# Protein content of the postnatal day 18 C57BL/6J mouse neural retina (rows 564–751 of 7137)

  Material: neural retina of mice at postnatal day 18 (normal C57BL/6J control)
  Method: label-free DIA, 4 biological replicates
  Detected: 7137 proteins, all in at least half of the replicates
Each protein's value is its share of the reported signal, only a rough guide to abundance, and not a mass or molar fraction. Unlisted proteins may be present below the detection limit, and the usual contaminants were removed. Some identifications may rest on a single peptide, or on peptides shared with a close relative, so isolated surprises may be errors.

| Gene name | Share (%) |
| --- | --- |
| Mpp2 | 0.018 |
| Atp6v1c1 | 0.018 |
| Gnb3 | 0.018 |
| Prkar2a | 0.018 |
| Rpl38 | 0.018 |
| Oat | 0.018 |
| Ndrg2 | 0.018 |
| Cadps | 0.018 |
| Rpl12 | 0.018 |
| Dr1 | 0.018 |
| Rufy3 | 0.017 |
| Slc16a1 | 0.017 |
| Sv2b | 0.017 |
| Ckap4 | 0.017 |
| P4hb | 0.017 |
| Dynlrb1 | 0.017 |
| Tcea1 | 0.017 |
| Vapa | 0.017 |
| Dhx15 | 0.017 |
| Hint1 | 0.017 |
| Atp6v1d | 0.017 |
| Rbbp7 | 0.017 |
| Ctbp1 | 0.017 |
| Cct7 | 0.017 |
| Gstm5 | 0.017 |
| Pfkp | 0.017 |
| Aldh1a7 | 0.017 |
| Celf2 | 0.017 |
| Prkacb | 0.017 |
| Ywhah | 0.017 |
| Nars1 | 0.017 |
| Dcps | 0.017 |
| Prdx3 | 0.017 |
| Rpl23 | 0.017 |
| Tufm | 0.017 |
| Banf1 | 0.017 |
| Chtop | 0.017 |
| Rps17 | 0.017 |
| Sf1 | 0.017 |
| Arpc4 | 0.017 |
| Cmpk1 | 0.017 |
| Lrrc59 | 0.017 |
| Snrpa1 | 0.017 |
| Rpl17 | 0.017 |
| Lin7c | 0.017 |
| Dynll2 | 0.017 |
| Psma3 | 0.016 |
| Pitpnm1 | 0.016 |
| Dbn1 | 0.016 |
| Sdha | 0.016 |
| Cnga1 | 0.016 |
| C2cd2l | 0.016 |
| Crx | 0.016 |
| Luc7l3 | 0.016 |
| Ndufa10 | 0.016 |
| Dnpep | 0.016 |
| Acyp1 | 0.016 |
| Txn | 0.016 |
| Pcp2 | 0.016 |
| Csnk2a1 | 0.016 |
| Pa2g4 | 0.016 |
| Snrnp200 | 0.016 |
| Echs1 | 0.016 |
| Hadha | 0.016 |
| Lmnb2 | 0.016 |
| Ap2m1 | 0.016 |
| Txnl1 | 0.016 |
| Dync1li1 | 0.016 |
| Rpn1 | 0.016 |
| Cox7c | 0.016 |
| Acaa1a | 0.016 |
| Pdxk | 0.016 |
| Ppid | 0.016 |
| Fubp1 | 0.015 |
| Reep6 | 0.015 |
| Sub1 | 0.015 |
| Acp1 | 0.015 |
| Dlg2 | 0.015 |
| Myl6 | 0.015 |
| Me1 | 0.015 |
| Sars1 | 0.015 |
| Lgalsl | 0.015 |
| Sae1 | 0.015 |
| Rps24 | 0.015 |
| Gucy2e | 0.015 |
| Uqcrfs1 | 0.015 |
| Thop1 | 0.015 |
| Parp1 | 0.015 |
| Rpl3 | 0.015 |
| Srsf5 | 0.015 |
| Psmb5 | 0.015 |
| Nsfl1c | 0.015 |
| Ndufv2 | 0.015 |
| Slc6a1 | 0.015 |
| Mecp2 | 0.015 |
| Dnm1l | 0.015 |
| Psmc6 | 0.015 |
| Esd | 0.015 |
| Capzb | 0.015 |
| Hadhb | 0.014 |
| Unc119 | 0.014 |
| Hpca | 0.014 |
| Surf4 | 0.014 |
| Pafah1b3 | 0.014 |
| Abca4 | 0.014 |
| Slc25a12 | 0.014 |
| Cyb5b | 0.014 |
| Mapk1 | 0.014 |
| Ndufa8 | 0.014 |
| Blmh | 0.014 |
| Map6 | 0.014 |
| Bub3 | 0.014 |
| Snrpd1 | 0.014 |
| Pde6d | 0.014 |
| Prkcsh | 0.014 |
| Gnaz | 0.014 |
| Ruvbl1 | 0.014 |
| Lta4h | 0.014 |
| Rnps1 | 0.014 |
| Pals2 | 0.014 |
| Ndufa2 | 0.014 |
| Rap1b | 0.014 |
| Pgls | 0.014 |
| Fkbp4 | 0.014 |
| Btf3l4 | 0.014 |
| Nap1l1 | 0.014 |
| Atp2a2 | 0.013 |
| Eef1d | 0.013 |
| Gnb5 | 0.013 |
| Rab6a | 0.013 |
| Spr | 0.013 |
| Myo6 | 0.013 |
| Nefl | 0.013 |
| Nudt21 | 0.013 |
| Add3 | 0.013 |
| Fkbp3 | 0.013 |
| Aldh1a1 | 0.013 |
| Psmd6 | 0.013 |
| Pnp | 0.013 |
| Bin1 | 0.013 |
| Rab1b | 0.013 |
| Auh | 0.013 |
| Dync1i2 | 0.013 |
| Eif1 | 0.013 |
| Alg2 | 0.013 |
| Psmd11 | 0.013 |
| Psmd5 | 0.013 |
| Rpl23a | 0.013 |
| Sucla2 | 0.013 |
| Ndufb5 | 0.013 |
| Psmc2 | 0.013 |
| Thumpd1 | 0.013 |
| Actn4 | 0.013 |
| Get3 | 0.013 |
| Psmd12 | 0.013 |
| Fam98b | 0.013 |
| Adprh | 0.013 |
| Magoh | 0.013 |
| Pitpna | 0.013 |
| Gtf2i | 0.013 |
| Cpsf6 | 0.013 |
| Bpnt1 | 0.013 |
| Ap2s1 | 0.013 |
| Elob | 0.013 |
| Gpx1 | 0.013 |
| Tra2a | 0.013 |
| Dad1 | 0.013 |
| Nutf2 | 0.013 |
| Ndufb9 | 0.013 |
| Ubqln2 | 0.013 |
| Thrap3 | 0.013 |
| Q5XFZ0 | 0.013 |
| Ndufb3 | 0.013 |
| Xpo1 | 0.013 |
| Erlin2 | 0.013 |
| Ass1 | 0.013 |
| Copb1 | 0.013 |
| Anxa6 | 0.013 |
| Hras | 0.013 |
| Necap1 | 0.013 |
| Psmb6 | 0.013 |
| Rpl10a | 0.012 |
| Etfa | 0.012 |
| Rgs9 | 0.012 |
| Ank2 | 0.012 |
| Gna11 | 0.012 |
| Sf3a3 | 0.012 |
| Cenpv | 0.012 |